Rattus norvegicus Edc4 – Enhancer of mRNA-decapping protein 4 [Q3ZAV8]

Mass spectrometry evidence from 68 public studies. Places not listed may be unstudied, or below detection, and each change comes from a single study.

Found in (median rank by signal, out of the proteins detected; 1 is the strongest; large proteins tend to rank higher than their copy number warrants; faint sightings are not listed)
- spermatids: no. 310 of 4200 (1 study)
- spermatocytes: no. 350 of 4300 (1 study)
- Sertoli cells: no. 440 of 4400 (1 study)
- cerebrospinal fluid: no. 330 of 990 (1 study)
- thymus: no. 780 of 3800 (1 study)
- INS-1 cells: no. 920 of 5000 (1 study)
- heart primordium: no. 1100 of 7200 (1 study)
- INS-1 832/13 cells: no. 780 of 3200 (1 study)
- primitive heart tube: no. 1200 of 7100 (1 study)
- R28 cells: no. 900 of 4200 (1 study)
- PC12 cells: no. 880 of 3600 (3 studies, 380 to 1800)
- astrocytes: no. 910 of 3700 (1 study)
- cardiac fibroblasts: no. 880 of 2800 (1 study)
- cortical neurons: no. 1000 of 3300 (2 studies, 740 to 1300)
- NR8383 macrophages: no. 650 of 1300 (1 study)
- INS-1E cells: no. 1400 of 6300 (2 studies, 1100 to 1800)
- urine: no. 800 of 1900 (1 study)
- testis: no. 1000 of 3000 (4 studies, 730 to 1400)
- heart ventricle: no. 860 of 2100 (1 study)
- cardiomyocytes: no. 1100 of 3500 (4 studies, 780 to 2000)
- C6 cells: no. 690 of 1300 (1 study)
- spinal cord: no. 1600 of 6200 (3 studies, 650 to 1900)
- neurointermediate lobe of pituitary: no. 1700 of 7400 (2 studies, 1200 to 2200)
- prostate: no. 1200 of 3900 (1 study)
- lung: no. 1600 of 5100 (3 studies, 1600 to 2700)
- lateral septum: no. 1400 of 3800 (1 study)
- cultured neuronal cells: no. 1800 of 6300 (1 study)
- atrial cardiomyocytes: no. 1500 of 4400 (1 study)
- cerebellum molecular layer: no. 1700 of 5100 (1 study)
- NR8383 cells: no. 1500 of 3700 (2 studies, 710 to 2300)
- spleen: no. 1300 of 2600 (1 study)
- RCS cells: no. 1500 of 3400 (1 study)
- kidney: no. 2100 of 6200 (4 studies, 1900 to 4000)
- oligodendrocyte precursor cells: no. 1600 of 3400 (1 study)
- heart left ventricle: no. 1600 of 3300 (1 study)
- cerebellar white matter: no. 2100 of 4900 (1 study)
- submandibular gland: no. 2100 of 4700 (1 study)
- frontal cortex: no. 2500 of 6700 (1 study)
- bone marrow mesenchymal stromal cells: no. 2600 of 7300 (1 study)
- nucleus accumbens: no. 2100 of 4600 (1 study)
- hippocampus: no. 2400 of 5600 (5 studies, 1400 to 3700)
- cardiomyocyte-neuron co-culture: no. 1600 of 2500 (1 study)
- brain: no. 2000 of 3600 (4 studies, 990 to 4000)
- ovary: no. 1600 of 2300 (1 study)
- glomerulus: no. 2700 of 6200 (1 study)
- liver: no. 2200 of 4100 (3 studies, 2100 to 2600)
- medial amygdala: no. 2400 of 4500 (1 study)
- medial prefrontal cortex: no. 2400 of 4500 (1 study)
- skeletal muscle: no. 2100 of 3400 (1 study)
- cerebral cortex: no. 2500 of 3900 (1 study)
- heart: no. 2900 of 4600 (5 studies, 1600 to 3000)
- trigeminal ganglion: no. 2900 of 4800 (1 study)
- kidney tubules: no. 3500 of 5900 (1 study)

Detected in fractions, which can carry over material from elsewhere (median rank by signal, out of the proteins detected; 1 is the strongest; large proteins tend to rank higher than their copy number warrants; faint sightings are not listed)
- INS-1E cells, nucleus: no. 810 of 9300 (1 study)
- L6 myoblasts, membranes: no. 1100 of 6200 (1 study)
- INS-1E cells, membranes: no. 2100 of 9300 (1 study)
- INS-1E cells, cytoplasm: no. 2000 of 6800 (1 study)

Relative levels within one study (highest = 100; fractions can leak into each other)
- testis 100, spleen 42, lung 29, brain 21, down to skeletal muscle 11
- testis 100, lung 37, skeletal muscle 22, kidney 22
- fractions of INS-1E cells: nucleus 100, whole 24, cytoplasm 19, membranes 18

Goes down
- membrane-enriched fraction of rat L6 myoblast cell line differentiated into myotubes; 7-day myotubes vs undifferentiated myoblasts: 1.3-fold (n=3)
- rat PC12 cells (total cell lysate); ATG5 knockout vs wild type: 3.5-fold (n=3)

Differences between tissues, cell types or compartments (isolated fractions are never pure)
- Rattus norvegicus INS-1E cells; cytoplasm vs total lysate: 1.7-fold lower (n=3)
- Rattus norvegicus INS-1E cells; membrane fraction vs total lysate: 1.6-fold lower (n=3)
- Rattus norvegicus INS-1E cells; nucleus vs total lysate: 4-fold higher (n=3)
- Rattus norvegicus; lung vs kidney: 1.6-fold higher (n=4)
- Rattus norvegicus; testis vs liver, both fresh frozen: 4.5-fold higher (n=4)
- Rattus norvegicus; testis vs kidney: 4.7-fold higher (n=4)

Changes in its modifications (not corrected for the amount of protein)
- S3 phosphorylation (Q3ZAV8): differentiated rat L6 myotubes; hyperosmotic stress vs untreated: 4-fold higher (n=3)
- S6 phosphorylation (Q3ZAV8): differentiated rat L6 myotubes; hyperosmotic stress vs untreated: 5-fold higher (n=3)